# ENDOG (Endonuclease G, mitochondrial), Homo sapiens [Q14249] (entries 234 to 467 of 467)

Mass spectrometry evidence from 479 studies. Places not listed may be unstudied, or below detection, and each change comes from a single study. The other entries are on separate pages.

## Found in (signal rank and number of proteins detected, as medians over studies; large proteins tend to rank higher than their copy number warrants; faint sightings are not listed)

* HUVEC-CS cells; #3800 of 5900 (1 study)
* SK-MEL-2 cells; #4000 of 6600 (1 study)
* pericytes (Homo sapiens with Human immunodeficiency virus 1 with Severe acute respiratory syndrome coronavirus 2); #4000 of 6500 (1 study)
* SKM-1 cells; #3900 of 6000 (1 study)
* iPSC-derived midbrain progenitor cells; #4100 of 6700 (1 study)
* microglia; #4300 of 7200 (1 study)
* glioma stem cells; #4600 of 8500 (2 studies, 2600 to 6700)
* A375 cells; #4300 of 7400 (2 studies, 4100 to 4600)
* choroid plexus organoids; #4000 of 6300 (1 study)
* leukemic stem/progenitor cells; #4500 of 7800 (1 study)
* A549 cells (Homo sapiens with Influenza B virus); #3700 of 5300 (1 study)
* HFFF-TERT fibroblasts (Homo sapiens with human cytomegalovirus); #4400 of 7300 (1 study)
* SNU-423 cells; #4200 of 6600 (1 study)
* OCI-Ly1 cells; #4600 of 7900 (1 study)
* kidney cortex; #4000 of 6200 (1 study)
* mesangial cells; #4300 of 6800 (1 study)
* OCI-AML2 cells; #4000 of 6100 (1 study)
* SK-MEL-28 cells; #5400 of 11000 (1 study)
* kidney tubulointerstitium; #4300 of 6800 (1 study)
* U2OS cells; #5100 of 9300 (2 studies, 4400 to 5800)
* LS174T cells; #4100 of 6000 (1 study)
* Calu-3 cells; #4500 of 7400 (1 study)
* iPSC-derived neurons; #4800 of 8200 (2 studies, 4300 to 5300)
* BT-549 cells; #4500 of 7200 (2 studies, 3900 to 5100)
* SK-N-BE(2) cells; #4400 of 6800 (2 studies, 3900 to 4900)
* Mono-Mac-6 cells; #4100 of 6000 (1 study)
* colorectal cancer organoids; #4300 of 6400 (1 study)
* KG-1 cells; #4200 of 6000 (1 study)
* iPSC-derived microglia; #4400 of 6700 (2 studies, 4000 to 4800)
* 1321N1 cells; #5600 of 11000 (1 study)
* embryonic stem cells; #4800 of 8000 (4 studies, 2600 to 6200)
* RCC4 cells; #4300 of 6300 (1 study)
* Ishikawa cells; #4500 of 6800 (1 study)
* D283 Med cells; #5300 of 9600 (1 study)
* lentoid bodies; #5100 of 8700 (1 study)
* QBI-293 cells; #4600 of 7000 (1 study)
* synovial membrane; #4600 of 7000 (1 study)
* PEO1 cells; #4400 of 6300 (1 study)
* HFFF2 cells; #4500 of 6700 (1 study)
* MEL202 R625G-DEG cells; #4900 of 7900 (1 study)
* fibroblasts (Homo sapiens with Murine respirovirus); #4800 of 7300 (1 study)
* liver metastasis; #4700 of 7000 (1 study)
* osteosarcoma cells; #4700 of 7100 (1 study)
* iPSC-derived dopaminergic neurons; #5200 of 8800 (1 study)
* kidney tubular epithelial cells; #5400 of 9200 (1 study)
* HT-1080 cells; #5200 of 8500 (2 studies, 4900 to 5500)
* mobilized peripheral blood CD34+ cells; #5200 of 8300 (1 study)
* metastatic pancreatic ductal adenocarcinoma tumor; #4700 of 7000 (1 study)
* IMR-90 cells; #4900 of 7500 (1 study)
* prefrontal cortex; #5300 of 8500 (1 study)
* Calu-3 cells (Homo sapiens with Severe acute respiratory syndrome coronavirus 2); #5000 of 7400 (1 study)
* GSC456 glioblastoma stem cells; #4800 of 7000 (1 study)
* A549 cells (Homo sapiens with Influenza A virus); #5400 of 8800 (2 studies)
* head and neck squamous cell carcinoma tumor; #5600 of 9200 (1 study)
* Caco-2 cells (Homo sapiens with Severe acute respiratory syndrome coronavirus 2); #5100 of 7400 (1 study)
* SNU-C5 cells; #5400 of 8000 (1 study)
* ovarian tumor; #5700 of 8900 (1 study)
* PANC-1 cells; #5600 of 8400 (1 study)
* SK-MEL-147 cells; #5500 of 8000 (1 study)
* ARPE-19 cells; #5600 of 8300 (1 study)
* NCI-H1975 cells; #5500 of 7900 (1 study)
* SNU-C5 cells (Homo sapiens with Escherichia coli); #6000 of 9100 (1 study)
* embryoid bodies; #6200 of 9500 (1 study)
* KYSE-270 cells; #5700 of 8300 (1 study)
* foreskin fibroblasts; #6000 of 9000 (1 study)
* Merkel cell carcinoma xenograft tumor (Homo sapiens with Mus musculus); #6800 of 11000 (1 study)
* MDA-MB-468 cells; #6900 of 11000 (1 study)

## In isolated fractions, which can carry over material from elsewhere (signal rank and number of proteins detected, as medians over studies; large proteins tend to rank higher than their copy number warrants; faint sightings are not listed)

* SH-SY5Y cells, mitochondria; #730 of 3000 (1 study)
* HEK293 cells, mitochondria; #1200 of 6900 (3 studies, 1100 to 1400)
* engineered vascular tissue, ECM-enriched extract (guanidine); #2100 of 7800 (1 study)

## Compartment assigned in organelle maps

* mitochondrion; U2OS cells, Flp-In 293 cells, MRC-5 cells, fibroblasts, HEK293 cells, THP-1 cells, iNeurons

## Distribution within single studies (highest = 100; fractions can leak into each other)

* SUM149PT cells 100, MCF7 cells 86, BT-20 cells 85, CAL-51 cells 79, down to HCC38 cells 50
* HCC2157 cells 100, MDA-MB-453 cells 81, SUM185PE cells 59, HCC1599 cells 50, down to HCC1937 cells 40
* Kasumi-1 cells 100, NB4 cells 45, SKM-1 cells 42, OCI-AML5 cells 42, down to MOLM-13 cells 20
* Kasumi-10 cells 100, MN-60 cells 81, TANOUE cells 79, MOLT-14 cells 75, down to MHH-CALL-2 cells 24
* HUVEC 100, iPSC-derived endothelial cells 53, induced pluripotent stem cells 34
* Hep3B cells 100, Huh7 cells 69, HuH-1 cells 53, HepG2 cells 44, down to SNU-387 cells 6
* K562 cells 100, MCF7 cells 77, NCI-H2030 cells 55, SK-MEL-2 cells 38, down to Jurkat cells 6
* MIA PaCa-2 cells 100, Panc 10.05 cells 89, HPAC cells 72, AsPC-1 cells 26, down to SW1990 cells 6
* K562 cells 100, NOMO-1 cells 51, MOLM-16 cells 46

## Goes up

* long-term zinc treatment vs untreated [human 22Rv1 prostate cancer cells]: 2.2-fold (n=3)
* NS1 G184R vs NS1 G184 virus (dsRNA-binding mutant, F103/M106 background) [human A549 cells]: quantified only in dsRBD mutant FM G184R (n=6)
* adipogenic differentiation (14 days) vs undifferentiated [human bone marrow-derived mesenchymal stromal cells expanded in culture]: 2-fold (n=5)
* development group (neonates and infants) vs children and adults [brain microvessels isolated from post-mortem human cortex]: 2.7-fold (n=10)
* 48 h after BCR stimulation vs before stimulation [primary chronic lymphocytic leukemia B cells from peripheral blood of patients, cultured ex vivo]: 2.7-fold (n=6)
* gefitinib-resistant HCC827/GR vs parental HCC827 [human HCC827 lung adenocarcinoma cells]: 3.3-fold (n=3)
* SMARCA4 knockdown vs control [human HDMB03 Group 3 medulloblastoma cells]: 1.6-fold (n=4)
* MFN2-FLAG re-expression vs MFN2 knockout [human HEK293 cells]: 2-fold (n=5)
* chronic heat stress 39 °C for 1 day vs 37 °C, wild type [human HEK293T cells]: 2.4-fold (n=3)
* HCMV infection (72 h) vs mock, in ZAP knockout cells [human HFF-1 foreskin fibroblasts]: 1.8-fold (n=4)
* replicative senescent vs proliferative [NP-40-insoluble fraction of human IMR90 lung fibroblasts]: 1.5-fold (n=4)
* replicative senescent vs proliferative, both ATP-supplemented [NP-40-insoluble fraction of human IMR90 lung fibroblasts]: 1.9-fold (n=4)
* replicative senescent vs proliferative, both ATP-supplemented [NP-40-soluble fraction of human IMR90 lung fibroblasts]: 1.6-fold (n=4)
* induced hepatocytes vs iPSCs, both control [induced hepatocytes differentiated from human iPSCs in culture vs human induced pluripotent stem cells]: 2.2-fold (n=5)
* day 17 of differentiation vs day 0 [human induced pluripotent stem cells differentiated into keratinocytes in culture]: 1.6-fold (n=5)
* day 7 of differentiation vs day 0 iPSCs [human Ff-I01 iPSCs differentiated into hepatocyte-like cells in 2D culture]: 2.5-fold (n=3)
* day 9 of differentiation vs day 0 iPSCs [human Ff-I01 iPSCs differentiated into hepatocyte-like cells in 2D culture]: 2.3-fold (n=3)
* day 11 of differentiation vs day 0 iPSCs [human Ff-I01 iPSCs differentiated into hepatocyte-like cells in 2D culture]: 2.2-fold (n=3)
* day 13 of differentiation vs day 0 iPSCs [human Ff-I01 iPSCs differentiated into hepatocyte-like cells in 2D culture]: 3.1-fold (n=3); this study has 2 more such comparisons
* basal-out suspension culture vs Matrigel culture, both in differentiation medium for 6 days [human jejunal enteroids derived from adult stem cells]: 3.6-fold (n=4)
* apical-out suspension culture vs Matrigel culture, both in differentiation medium for 6 days [human jejunal enteroids derived from adult stem cells]: 3-fold (n=4)
* RNF19B activation vs non-targeting control, both after CTL019 CAR-T cells [human JeKo-1 mantle cell lymphoma cells with CRISPR activation]: 1.6-fold (n=3)
* differentiation day 1 (24 h) vs proliferating myoblasts (day -1) [immortalized human KM155C25 skeletal muscle satellite cells]: 1.6-fold (n=3)
* differentiation day 2 (48 h) vs proliferating myoblasts (day -1) [immortalized human KM155C25 skeletal muscle satellite cells]: 1.4-fold (n=3)
* differentiation day 3 (72 h) vs proliferating myoblasts (day -1) [immortalized human KM155C25 skeletal muscle satellite cells]: 1.3-fold (n=3)
* co-culture with neural progenitor cells vs spheroids alone [human MCF-7 breast cancer cells FACS-sorted from 3D spheroids]: 1.4-fold (n=4)
* tamoxifen-resistant (TAMR) vs parental, both serum-starved and unstimulated [human MCF7 breast cancer cells]: 1.9-fold (n=3)
* long-term estrogen-deprived (LTED) cells in their own estrogen-free medium vs parental cells in normal medium [human MCF7 breast cancer cells]: 1.6-fold (n=3)
* palbociclib (7 days) vs DMSO, in serum-containing medium [human MDA-MB-231 breast cancer cells]: 1.8-fold (n=2)
* palbociclib (7 days) vs DMSO, serum-free medium for the last 24 h [human MDA-MB-231 breast cancer cells]: 1.9-fold (n=3)
* IGF1 supplementation vs none, day 8 of differentiation [primary human myotubes differentiated in culture from skeletal muscle myoblasts in serum-free medium]: 1.9-fold (n=4)
* IGF1 supplementation vs none, day 10 of differentiation [primary human myotubes differentiated in culture from skeletal muscle myoblasts in serum-free medium]: 2.4-fold (n=4)
* doxycycline-induced CDS2 knockout vs DMSO vehicle [human OMM2.5 uveal melanoma cells expressing Cas9 with a doxycycline-inducible CDS2 sgRNA]: 2-fold (n=3)
* RMC-7977 (168 h) vs DMSO [human PANC-1 pancreatic cancer cells]: 2.4-fold (n=3)
* 5 uM brequinar (24 h) vs DMSO [human PaTu-8988T pancreatic cancer cells]: 1.6-fold (n=3)
* signet ring carcinoma cells vs non-cancerous epithelial cells [laser-microdissected cells from formalin-fixed prostate tissue of a patient with signet ring cell carcinoma]: 1.8-fold (n=3)
* differentiated vs undifferentiated, wild type [human SH-SY5Y neuroblastoma cells]: 1.8-fold (n=3)
* 8 weeks of endurance training (resting biopsy) vs baseline resting [vastus lateralis muscle biopsies of sedentary adults with overweight or obesity]: 1.7-fold (n=25)
* M1-like polarization (IFN-gamma + LPS) vs M0 macrophages [PMA-differentiated human THP-1 macrophages]: 1.8-fold (n=3)
* TBXT-inhibiting DARPin D4 vs control DARPin E3_5, both with IGFBP3 knockout [human UM-Chor1 chordoma cells expressing Cas9]: 3-fold (n=3)
* etoposide-resistant WERI-ETOR vs parental WERI-RB1 [human WERI-RB1 retinoblastoma cells]: 3.9-fold (n=5)

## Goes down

* PeS-9 (4 µM, 48 h) vs DMSO vehicle [human 22Rv1 prostate cancer cells]: 2.9-fold (n=3)
* gefitinib (48 h) vs untreated, both with BCL6 siRNA [human A431 epidermoid carcinoma cells]: 1.3-fold (n=3)
* influenza A virus infection (18 h) vs mock [human A549 cells]: 1.9-fold (n=3)
* doxycycline-induced EWSR1-FLI1 knockdown vs untreated [human A673 Ewing sarcoma cells with doxycycline-inducible EWSR1-FLI1 shRNA]: 8.5-fold (n=3)
* nsp15 K290A EndoU mutant vs wild-type SARS-CoV-2 (72 h) [human stem cell-derived lung alveolar type II epithelial cells]: 1.9-fold (n=3)
* LPS (24 h) vs untreated [differentiated polarized monolayers of human ARPE-19 cells]: 1.6-fold (n=3)
* novel reassortant OROV infection vs mock [brain organoids derived from human induced pluripotent stem cells]: 3.7-fold (n=3)
* DZNep vs vehicle, SARS-CoV-2 infected [primary normal human bronchial epithelial cells (NHBE) grown in culture]: 1.5-fold (n=6)
* alpha variant SARS-CoV-2 (3 days) vs not infected [human Calu-3 lung adenocarcinoma cells]: 1.3-fold (n=3)
* ancestral SARS-CoV-2 (7 days) vs UV-inactivated ancestral virus [human Calu-3 lung adenocarcinoma cells]: 1.3-fold (n=3)
* ancestral SARS-CoV-2 (7 days) vs not infected [human Calu-3 lung adenocarcinoma cells]: 1.4-fold (n=3)
* alpha variant SARS-CoV-2 (7 days) vs not infected [human Calu-3 lung adenocarcinoma cells]: 1.4-fold (n=3)
* 1% O2 for 24 h then 24 h normoxia vs healthy normoxia [choroid plexus organoids grown from a human stem cell line]: 1.9-fold (n=9)
* PCM554 vs control [human colon cancer epithelial cells in culture]: 1.7-fold (n=3)
* FBL knockdown vs scrambled control, 96 h [cultured human cells]: 1.6-fold (n=3)
* cysteine vs untreated [human cultured cells]: 2.9-fold (n=3)
* late basophilic stage vs proerythroblast/early basophilic stage [FACS-sorted erythroid cells from in vitro differentiation of human CD34+ hematopoietic stem and progenitor cells]: 1.6-fold (n=4)
* polychromatophilic stage vs late basophilic stage [FACS-sorted erythroid cells from in vitro differentiation of human CD34+ hematopoietic stem and progenitor cells]: 2.1-fold (n=4)
* doxycycline-induced EWSR1-ERG knockdown vs untreated [human EW-3 Ewing sarcoma cells with doxycycline-inducible EWSR1-ERG shRNA]: 3-fold (n=3)
* STIL vs FOXJ1-negative epithelium [laser-microdissected epithelial cells from human fallopian tube lesions and high-grade serous carcinoma]: 2.5-fold (n=8)
* invasive carcinoma vs FOXJ1-negative epithelium [laser-microdissected epithelial cells from human fallopian tube lesions and high-grade serous carcinoma]: 2.2-fold (n=6)
* 5 µM FRB44 vs untreated [patient-derived GNS166 glioma stem cells cultured as adherent neural stem cell cultures]: 2.1-fold (n=4)
* 5 µM FRB56 vs untreated [patient-derived GNS166 glioma stem cells cultured as adherent neural stem cell cultures]: 1.9-fold (n=4)
* TGFB1 (10 ng/mL, 48 h) vs untreated [human HCCLM3 hepatocellular carcinoma cells]: 3.3-fold (n=3)
* BI03058451 (1 µM, 24 h) vs DMSO [human HEK293 cells]: 2.1-fold (n=3)
* cycloheximide (100 µg/ml, 24 h) vs DMSO [human HEK293 cells]: 2-fold (n=3)
* CC-885 (1 µM, 24 h) vs DMSO [human HEK293 cells]: 1.9-fold (n=3)
* MFN2 knockout vs wild type [human HEK293 cells]: 2.3-fold (n=5)
* COX6B1 knockout vs wild type [human HEK293 cells]: 1.7-fold (n=3)
* ATP5F1B knockout vs wild type [human HEK293 cells]: 2.2-fold (n=3)
* hypoxia (1% O2, 1 week) vs normoxia (21% O2) [human HEK293 wild-type cells]: 2.5-fold (n=3)
* doxycycline-induced SPG7 E409Q vs uninduced (DMSO) [human HEK cells with inducible His-tagged SPG7]: 3.5-fold (n=5)
* chronic heat stress 39 °C for 1 day vs 37 °C, Hsp90α knockout [human HEK293T cells]: 2-fold (n=3)
* chronic heat stress 39 °C for 4 days vs 37 °C, Hsp90α knockout [human HEK293T cells]: 9.7-fold (n=3)
* chronic heat stress 39 °C for 1 day vs 37 °C, Hsp90β knockout [human HEK293T cells]: 4.6-fold (n=3)
* chronic heat stress 39 °C for 4 days vs 37 °C, Hsp90β knockout [human HEK293T cells]: 10-fold (n=3)
* 14 days on 2D polystyrene vs day 0 [CD34-positive hematopoietic stem cells from mobilized peripheral blood of healthy donors, expanded in vitro]: 2-fold (n=4)
* 14 days on 3D PDMS scaffolds vs day 0 [CD34-positive hematopoietic stem cells from mobilized peripheral blood of healthy donors, expanded in vitro]: 2.1-fold (n=4)
* low-dose deoxynivalenol vs DMSO vehicle [differentiated human HepaRG hepatocyte-like cells]: 1.8-fold (n=4)
* high-dose deoxynivalenol vs DMSO vehicle [differentiated human HepaRG hepatocyte-like cells]: quantified only in DMSO control (n=4)
* HNF4A DNA-binding domain deletion vs wild type, at day 16 [immature hepatocytes (day 16 of differentiation) derived from human embryonic stem cells]: quantified only in Day 16 WT (n=4)
* diclofenac plus interleukin-6 vs interleukin-6 alone [human HepG2 hepatoma cells]: 1.9-fold (n=3)
* diclofenac vs DMSO vehicle [human HepG2 hepatoma cells]: 2-fold (n=3)
* narciclasine (24 h) vs DMSO [human HMC3 microglial cells]: 2-fold (n=3)
* Torin2 (24 h) vs DMSO [human HMC3 microglial cells]: 1.6-fold (n=3)
* MERS-CoV infection (24 h) vs mock [human Huh7 hepatoma cells]: 1.5-fold (n=3)
* 10 µM DUBTAC A1 (48 h) vs DMSO [human Huh7 cells]: 1.6-fold (n=3)
* DMAG-17 (3 days) vs untreated [proliferative early-passage human IMR90 lung fibroblasts]: 1.7-fold (n=3)
* hydrogen peroxide (2 h, lysed 24 h later) vs untreated [proliferative early-passage human IMR90 lung fibroblasts]: 2.3-fold (n=3)
* day 1 vs day 0 of neuronal differentiation [H9 human embryonic stem cells differentiating into induced neurons by NGN2 induction]: 1.7-fold (n=2)
* day 2 vs day 0 of neuronal differentiation [H9 human embryonic stem cells differentiating into induced neurons by NGN2 induction]: 2.6-fold (n=2)
* day 4 vs day 0 of neuronal differentiation [H9 human embryonic stem cells differentiating into induced neurons by NGN2 induction]: 3-fold (n=2)
* day 6 vs day 0 of neuronal differentiation [H9 human embryonic stem cells differentiating into induced neurons by NGN2 induction]: 1.8-fold (n=2); this study has 3 more such comparisons
* iPSC 201B7 vs parental dermal fibroblasts [human induced pluripotent stem cells 201B7 vs human dermal fibroblasts HDF1388 in culture]: 2.8-fold (n=3)
* Crohn's disease vs healthy control [intestinal biopsies (ileum or colon) from newly diagnosed, treatment-naive patients and healthy controls]: 2.5-fold (n=67)
* passage 0 vs day 17 of differentiation [human induced pluripotent stem cells differentiated into keratinocytes in culture]: 1.8-fold (n=5)
* day 14 of neuronal differentiation vs undifferentiated iPSCs [human KOLF2.1J iPSCs differentiated into neurons in culture]: 1.8-fold (n=5)
* day 21 of neuronal differentiation vs undifferentiated iPSCs [human KOLF2.1J iPSCs differentiated into neurons in culture]: 2.7-fold (n=5)
* day 28 of neuronal differentiation vs undifferentiated iPSCs [human KOLF2.1J iPSCs differentiated into neurons in culture]: 4-fold (n=5)
* H1N1 (MOI 5, 48 h) vs mock infection [human iPSC-derived (KOLF2.1J) neurons differentiated for 21 days]: 1.7-fold (n=3)
* day 4 of differentiation vs day 0 iPSCs [human Ff-I01 iPSCs differentiated into hepatocyte-like cells in 2D culture]: 2.4-fold (n=2)
* CTL019 CAR-T cells (3 days) vs no CAR-T cells, non-targeting control [human JeKo-1 mantle cell lymphoma cells with CRISPR activation]: 1.9-fold (n=3)
* CDS2 knockout vs control sgRNA [human K562 leukemia cells]: 2-fold (n=4)
* MYLIP knockdown vs non-targeting control [lysosomes isolated by Lyso-IP from human K562 CRISPRi cells (total lysosomal extract)]: 1.5-fold (n=3)
* ATP6V1E1 knockdown vs non-targeting control [lysosomes isolated by Lyso-IP from human K562 CRISPRi cells (total lysosomal extract)]: 1.4-fold (n=3)
* imatinib-resistant ImR vs parental K562, both drug-free [human K562 chronic myeloid leukemia cells and their imatinib-resistant derivative ImR]: 1.3-fold (n=4)
* day 34 vs day 22 of differentiation [kidney organoids differentiated from human induced pluripotent stem cells]: 6.6-fold (n=3)
* lymphocyte-rich hepatocellular carcinoma vs adjacent normal tissue [formalin-fixed paraffin-embedded liver tissue from patients with hepatocellular carcinoma]: 2.1-fold (n=13)
* compound T (48 h) vs DMSO [human LNCaP cells]: 7.7-fold (n=3)
* day 15 of differentiation vs day 0, wild type [human LUHMES cells differentiated towards neurons in culture]: 1.9-fold (n=3)
* TR-57 (150 nM, 48 h) vs DMSO vehicle [human MDA-MB-231 triple-negative breast cancer cells]: quantified only in DMSO control (n=11)
* CPYPP (10 µM, 24 h) vs untreated [human MDA-MB-435 cells]: 2.2-fold (n=2)
* E14 (1 µM, 18 h) vs DMSO [human MM.1S multiple myeloma cells]: 1.6-fold (n=4)
* 100 nM crenolanib vs DMSO control [human MOLM-14 acute myeloid leukemia cells]: 1.4-fold (n=3)
* PROTAC 43 (100 nM, 5 h) vs DMSO [human MV4-11 leukemia cells]: 1.6-fold (n=4)
* IFN-γ (48 h) vs no IFN-γ, both with negative control siRNA [human NCI-H1944 lung adenocarcinoma cells]: 1.4-fold (n=3)
* EZH2 inhibitor vs DMSO [human OCI-Ly8 diffuse large B cell lymphoma cells]: 3-fold (n=4)
* DOT1L inhibitor plus EZH2 inhibitor vs DMSO [human OCI-Ly8 diffuse large B cell lymphoma cells]: 2.1-fold (n=4)
* JWJ-01-306 (5 days) vs DMSO [human pancreatic ductal adenocarcinoma cells]: 1.9-fold (n=3)
* sotorasib plus JWJ-01-306 vs sotorasib alone (5 days) [human pancreatic ductal adenocarcinoma cells]: 1.9-fold (n=3)
* compound T (48 h) vs DMSO [human PC3 cells]: 2.4-fold (n=3)
* β-boswellic acid (50 µM, 48 h) vs untreated [human PC-3 prostate cancer cells]: 3-fold (n=3)
* day 8 vs day 0 of neuronal induction, 2D culture [human ReNcell neural stem cells differentiated into neurons]: 1.9-fold (n=2)
* day 18 vs day 0 of neuronal induction, 2D culture [human ReNcell neural stem cells differentiated into neurons]: 1.9-fold (n=2)
* 10 µM TBBPA vs DMSO (4 days) [in vitro differentiated human SGBS adipocytes]: 2.3-fold (n=4)
* 10 µM TCBPA vs DMSO (4 days) [in vitro differentiated human SGBS adipocytes]: 1.8-fold (n=4)
* 10 µM TBBPA vs DMSO (8 days) [in vitro differentiated human SGBS adipocytes]: 9.2-fold (n=4)
* 10 µM TCBPA vs DMSO (8 days) [in vitro differentiated human SGBS adipocytes]: 3.1-fold (n=4)
* differentiation for 10 days vs undifferentiated, wild type [human SH-SY5Y neuroblastoma cells]: 2.3-fold (n=3)
* 500 nM decitabine vs untreated [human SKOV3-IP1 ovarian cancer cells]: 1.7-fold (n=3)
* Semliki Forest virus infection vs mock [human THP-1 cells]: 2.8-fold (n=4)
* 40 nM bis-HTE-dd-cGAMP for 18 h vs untreated [human THP-1 monocytic cells]: 2.2-fold (n=4)
* MVA infection (12 h) vs mock-infected (12 h) [PMA-differentiated human THP-1 macrophages]: 1.5-fold (n=2)
* MVA infection with cytosine arabinoside (12 h) vs mock-infected (12 h) [PMA-differentiated human THP-1 macrophages]: 1.6-fold (n=2)
* heat-inactivated MVA (12 h) vs mock-infected (12 h) [PMA-differentiated human THP-1 macrophages]: 1.5-fold (n=2)
* temozolomide for 6 days vs untreated [human U251 glioblastoma cells under continuous temozolomide treatment]: 6.6-fold (n=5)
* temozolomide for 10 days vs untreated [human U251 glioblastoma cells under continuous temozolomide treatment]: 3.5-fold (n=5)
* 1 mM glyoxal (48 h) vs untreated [primary human umbilical vein endothelial cells (HUVEC)]: 1.7-fold (n=4)

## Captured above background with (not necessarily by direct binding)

* FLAG-AK2 pull-down vs empty vector pull-down, both SDA crosslinked in cells [anti-FLAG pull-downs from human 293 cells transfected with FLAG-AK2 vs anti-FLAG pull-downs from human 293 cells transfected with empty vector]: 15-fold (n=3)
* 3xFLAG-AMBRA1 pull-down vs 3xFLAG alone, both with pevonedistat [anti-FLAG pull-downs from human BT-16 atypical teratoid rhabdoid tumor cells]: quantified only in BT16 AMBRA1 inhibitor (n=5)
* 3xFLAG-AMBRA1 pull-down vs 3xFLAG alone, both with pevonedistat [anti-FLAG pull-downs from human CHLA-266 atypical teratoid rhabdoid tumor cells]: quantified only in CHLA266 AMBRA1 inhibitor (n=5)
* PHB2-BirA*-Flag pull-down vs BirA*-Flag alone [streptavidin pull-downs from human cultured cells expressing BirA*-Flag fusions]: 3.4-fold (n=3)
* AFG3L2-His pull-down vs cells without His-tagged bait [anti-His pull-downs from human HEK293T Flp-In T-REx cells after DSP cross-linking and digitonin lysis]: 8.8-fold (n=4)
* AFG3L2 E408Q-His pull-down vs cells without His-tagged bait [anti-His pull-downs from human HEK293T Flp-In T-REx cells after DSP cross-linking and digitonin lysis]: 5.9-fold (n=4)

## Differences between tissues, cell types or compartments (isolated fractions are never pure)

* primary adipocytes vs stromal vascular fraction [Homo sapiens]: 2.5-fold lower (n=7)
* membrane/organelle fraction vs cytosol, resting cells [Homo sapiens CD4+ T cells]: 4.3-fold higher (n=3)
* FOXJ1-positive vs FOXJ1-negative epithelium [laser-microdissected epithelial cells from human fallopian tube lesions and high-grade serous carcinoma]: 2.3-fold higher (n=25)
* HepG2 cells vs PH5CH hepatocytes [Homo sapiens]: 2.1-fold higher (n=3)
* HUVECs vs iPSCs [Homo sapiens]: 3-fold higher (n=3)
* KURAMOCHI vs NIHOVCAR3 cells [Homo sapiens]: 5.5-fold lower (n=6)
* islets vs exocrine tissue, non-pregnant [Homo sapiens]: 1.9-fold lower (n=6)

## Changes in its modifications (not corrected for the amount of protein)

* K214 acetylation (Q14249): HDAC3 knockout with catalytically inactive HDAC3 vs wild type [human HAP1 cells]: 1.5-fold lower (n=3)